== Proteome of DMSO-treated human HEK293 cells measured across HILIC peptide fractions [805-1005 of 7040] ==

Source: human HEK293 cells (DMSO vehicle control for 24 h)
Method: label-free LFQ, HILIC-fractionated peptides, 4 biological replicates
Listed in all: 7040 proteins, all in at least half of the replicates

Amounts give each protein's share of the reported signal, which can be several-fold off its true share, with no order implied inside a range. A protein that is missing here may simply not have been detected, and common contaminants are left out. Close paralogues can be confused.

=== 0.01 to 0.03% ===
Alanine--tRNA ligase, cytoplasmic (AARS1); ATP-binding cassette sub-family B member 6 (ABCB6); Short/branched chain specific acyl-CoA dehydrogenase, mitochondrial (ACADSB); Apoptotic chromatin condensation inducer in the nucleus (ACIN1); Actin, cytoplasmic 1 (ACTB); Alpha-actinin-1 (ACTN1); Actin-related protein 2 (ACTR2); Actin-related protein 3 (ACTR3); Double-stranded RNA-specific adenosine deaminase (ADAR); Proteasomal ubiquitin receptor ADRM1 (ADRM1); Adenylosuccinate lyase (ADSL); Aminoacyl tRNA synthase complex-interacting multifunctional protein 2 (AIMP2); Retinal dehydrogenase 2 (ALDH1A2); 4-trimethylaminobutyraldehyde dehydrogenase (ALDH9A1); Fructose-bisphosphate aldolase C (ALDOC); AP-2 complex subunit beta (AP2B1).
ATP synthase F(0) complex subunit e, mitochondrial (ATP5ME); ATP synthase peripheral stalk subunit d, mitochondrial (ATP5PD); V-type proton ATPase catalytic subunit A (ATP6V1A); Ataxin-2-like protein (ATXN2L); Large proline-rich protein BAG6 (BAG6); Tyrosine-protein kinase BAZ1B (BAZ1B); Pre-mRNA-splicing factor SPF27 (BCAS2); Bromodomain-containing protein 2 (BRD2); BRI3-binding protein (BRI3BP); Ribosome biogenesis protein BRX1 homolog (BRIX1); Mitotic checkpoint protein BUB3 (BUB3); Calumenin (CALU); F-actin-capping protein subunit beta (CAPZB); Chromobox protein homolog 1 (CBX1); Coiled-coil domain-containing protein 124 (CCDC124); Coiled-coil domain-containing protein 86 (CCDC86).
Cell division control protein 42 homolog (CDC42); Cyclin-dependent kinase 2-associated protein 1 (CDK2AP1); MICOS complex subunit MIC19 (CHCHD3); Chromatin target of PRMT1 protein (CHTOP); Clathrin interactor 1 (CLINT1); Procollagen galactosyltransferase 1 (COLGALT1); Catechol O-methyltransferase (COMT); Coatomer subunit gamma-1 (COPG1); Coatomer subunit zeta-1 (COPZ1); Cytochrome c oxidase subunit 6C (COX6C); Cold shock domain-containing protein E1 (CSDE1); Casein kinase II subunit alpha' (CSNK2A2); CTP synthase 1 (CTPS1); Cullin-4B (CUL4B); Cytochrome c1, heme protein, mitochondrial (CYC1); CYFIP-related Rac1 interactor B (CYRIB).
DAZ-associated protein 1 (DAZAP1); Dynactin subunit 1 (DCTN1); N(G),N(G)-dimethylarginine dimethylaminohydrolase 1 (DDAH1); D-dopachrome decarboxylase (DDT/DDTL); Probable ATP-dependent RNA helicase DDX46 (DDX46); Probable ATP-dependent RNA helicase DDX6 (DDX6); H/ACA ribonucleoprotein complex subunit DKC1 (DKC1); DnaJ homolog subfamily C member 7 (DNAJC7); Dynamin-1-like protein (DNM1L); Dr1-associated corepressor (DRAP1); Deoxyuridine 5'-triphosphate nucleotidohydrolase, mitochondrial (DUT); Cytoplasmic dynein 1 intermediate chain 2 (DYNC1I2); Cytoplasmic dynein 1 light intermediate chain 1 (DYNC1LI1); Probable rRNA-processing protein EBP2 (EBNA1BP2); Enoyl-CoA delta isomerase 1, mitochondrial (ECI1); EH domain-containing protein 1 (EHD1).
Eukaryotic translation initiation factor 4E (EIF4E); Eukaryotic translation initiation factor 6 (EIF6); Protein enabled homolog (ENAH); Epsin-1 (EPN1); Exosome complex component RRP40 (EXOSC3); Farnesyl pyrophosphate synthase (FDPS); RNA-binding protein FXR1 (FXR1); ATPase GET3 (GET3); Gamma-glutamyl hydrolase (GGH); ARF GTPase-activating protein GIT1 (GIT1); Guanine nucleotide-binding protein-like 3 (GNL3); Growth factor receptor-bound protein 2 (GRB2); Glyoxylate reductase/hydroxypyruvate reductase (GRHPR); Glutathione reductase, mitochondrial (GSR); General transcription factor IIF subunit 2 (GTF2F2); Very-long-chain (3R)-3-hydroxyacyl-CoA dehydratase 3 (HACD3).
Hydroxyacyl-coenzyme A dehydrogenase, mitochondrial (HADH); Trifunctional enzyme subunit beta, mitochondrial (HADHB); Host cell factor 1 (HCFC1); Hepatoma-derived growth factor-related protein 2 (HDGFL2); High mobility group protein B3 (HMGB3); Heterogeneous nuclear ribonucleoprotein U-like protein 1 (HNRNPUL1); Iron-sulfur cluster co-chaperone protein HscB (HSCB); Heat shock 70 kDa protein 4L (HSPA4L); Hsp70-binding protein 1 (HSPBP1); Jupiter microtubule associated homolog 2 (JPT2); BTB/POZ domain-containing protein KCTD12 (KCTD12); Kinesin-like protein KIF11 (KIF11); Importin subunit alpha-4 (KPNA3); Kinectin (KTN1); Mitochondrial proton/calcium exchanger protein (LETM1); Protein lin-7 homolog C (LIN7C).
Protein ERGIC-53 (LMAN1); Lon protease homolog, mitochondrial (LONP1); Leucine-rich repeat-containing protein 47 (LRRC47); Mesencephalic astrocyte-derived neurotrophic factor (MANF); Methionine adenosyltransferase 2 subunit beta (MAT2B); Muscleblind-like protein 1 (MBNL1); Malignant T-cell-amplified sequence 1 (MCTS1); Proliferation marker protein Ki-67 (MKI67); Corrinoid adenosyltransferase MMAB (MMAB); Large ribosomal subunit protein mL53 (MRPL53); Metastasis-associated protein MTA2 (MTA2); Monofunctional C1-tetrahydrofolate synthase, mitochondrial (MTHFD1L); Neuron navigator 2 (NAV2); NAD(P)H-hydrate epimerase (NAXE); NADH dehydrogenase [ubiquinone] 1 alpha subcomplex subunit 5 (NDUFA5); NADH dehydrogenase [ubiquinone] 1 alpha subcomplex assembly factor 2 (NDUFAF2).
NADH dehydrogenase [ubiquinone] 1 beta subcomplex subunit 11, mitochondrial (NDUFB11); NADH dehydrogenase [ubiquinone] iron-sulfur protein 2, mitochondrial (NDUFS2); NADH dehydrogenase [ubiquinone] iron-sulfur protein 3, mitochondrial (NDUFS3); Glycylpeptide N-tetradecanoyltransferase 1 (NMT1); NAD(P) transhydrogenase, mitochondrial (NNT); Nucleolar complex protein 2 homolog (NOC2L); Nucleolar complex protein 3 homolog (NOC3L); Nitric oxide synthase-interacting protein (NOSIP); NSFL1 cofactor p47 (NSFL1C); Nuclear ubiquitous casein and cyclin-dependent kinase substrate 1 (NUCKS1); Nuclear pore complex protein Nup155 (NUP155); Nucleoporin Nup43 (NUP43); Nuclear pore complex protein Nup50 (NUP50); Platelet-activating factor acetylhydrolase IB subunit beta (PAFAH1B1); Platelet-activating factor acetylhydrolase IB subunit alpha2 (PAFAH1B2); Platelet-activating factor acetylhydrolase IB subunit alpha1 (PAFAH1B3).
28 kDa heat- and acid-stable phosphoprotein (PDAP1); PDZ and LIM domain protein 5 (PDLIM5); Prefoldin subunit 2 (PFDN2); Prefoldin subunit 6 (PFDN6); 6-phosphogluconolactonase (PGLS); PHD finger protein 6 (PHF6); Peptidyl-prolyl cis-trans isomerase NIMA-interacting 1 (PIN1); Pinin (PNN); DNA-directed RNA polymerase II subunit RPB3 (POLR2C); Amidophosphoribosyltransferase (PPAT); Serine/threonine-protein phosphatase 2A 56 kDa regulatory subunit gamma isoform (PPP2R5C); Glucosidase 2 subunit beta (PRKCSH); Phosphoserine aminotransferase (PSAT1); Proteasome subunit beta type-7 (PSMB7); 26S proteasome regulatory subunit 8 (PSMC5); 26S proteasome non-ATPase regulatory subunit 8 (PSMD8).
Paraspeckle component 1 (PSPC1); Peptidyl-tRNA hydrolase 2, mitochondrial (PTRH2); Putative peptidyl-tRNA hydrolase PTRHD1 (PTRHD1); Pumilio homolog 3 (PUM3); Pyrroline-5-carboxylate reductase 2 (PYCR2); Glycogen phosphorylase, liver form (PYGL); KH domain-containing RNA-binding protein QKI (QKI); UV excision repair protein RAD23 homolog B (RAD23B); DNA repair protein RAD50 (RAD50); mRNA export factor RAE1 (RAE1); Ral GTPase-activating protein subunit alpha-2 (RALGAPA2); RNA-binding protein 14 (RBM14); Transforming protein RhoA (RHOA); RNA-binding protein with serine-rich domain 1 (RNPS1); Replication protein A 14 kDa subunit (RPA3); Ribosomal RNA processing protein 1 homolog B (RRP1B).
Reticulon-4 (RTN4); Ribosome maturation protein SBDS (SBDS); Sterol carrier protein 2 (SCP2); Protein scribble homolog (SCRIB); Vesicle-trafficking protein SEC22b (SEC22B); Splicing factor 3A subunit 2 (SF3A2); Neutral amino acid transporter B(0) (SLC1A5); Tricarboxylate transport protein, mitochondrial (SLC25A1); SWI/SNF-related matrix-associated actin-dependent regulator of chromatin subfamily A member 5 (SMARCA5); Structural maintenance of chromosomes protein 1A (SMC1A); Small nuclear ribonucleoprotein F (SNRPF); Signal recognition particle subunit SRP68 (SRP68); Serine/arginine repetitive matrix protein 1 (SRRM1); Serine/arginine-rich splicing factor 11 (SRSF11); Stomatin-like protein 2, mitochondrial (STOML2); Activated RNA polymerase II transcriptional coactivator p15 (SUB1).
Succinate--CoA ligase [ADP/GDP-forming] subunit alpha, mitochondrial (SUCLG1); Transcription elongation regulator 1 (TCERG1); Transmembrane emp24 domain-containing protein 10 (TMED10); Tropomodulin-3 (TMOD3); Cellular tumor antigen p53 (TP53); Tumor protein D52 (TPD52); Tropomyosin alpha-3 chain (TPM3); E3 ubiquitin/ISG15 ligase TRIM25 (TRIM25); E3 ubiquitin-protein ligase TRIM56 (TRIM56); Tubulin--tyrosine ligase-like protein 12 (TTLL12); Tubulin gamma-1 chain (TUBG1/TUBG2); Thioredoxin domain-containing protein 17 (TXNDC17); Thioredoxin reductase 1, cytoplasmic (TXNRD1); U2 snRNP-associated SURP motif-containing protein (U2SURP); SUMO-activating enzyme subunit 2 (UBA2); Ubiquitin-associated protein 2-like (UBAP2L).
Ubiquilin-4 (UBQLN4); E3 ubiquitin-protein ligase UHRF1 (UHRF1); Cytochrome b-c1 complex subunit 7 (UQCRB); Cytochrome b-c1 complex subunit Rieske, mitochondrial (UQCRFS1); Ubiquitin carboxyl-terminal hydrolase 5 (USP5); Vesicle-associated membrane protein-associated protein A (VAPA); 5'-3' exoribonuclease 2 (XRN2); Transcriptional repressor protein YY1 (YY1); BUB3-interacting and GLEBS motif-containing protein ZNF207 (ZNF207).